**RAB4B – Ras-related protein Rab-4, Macaca fascicularis**

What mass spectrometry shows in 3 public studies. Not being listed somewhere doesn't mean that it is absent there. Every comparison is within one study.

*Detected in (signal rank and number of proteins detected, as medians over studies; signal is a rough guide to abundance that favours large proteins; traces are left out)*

spinal cord  rank 1500 of 5200 (1 study)
sperm  rank 870 of 1500 (1 study)
cerebral cortex  rank 1800 of 5300 (1 study)

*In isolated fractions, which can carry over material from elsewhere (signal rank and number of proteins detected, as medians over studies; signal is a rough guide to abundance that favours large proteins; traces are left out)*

cerebral cortex, synaptosomes  rank 1600 of 7900 (1 study)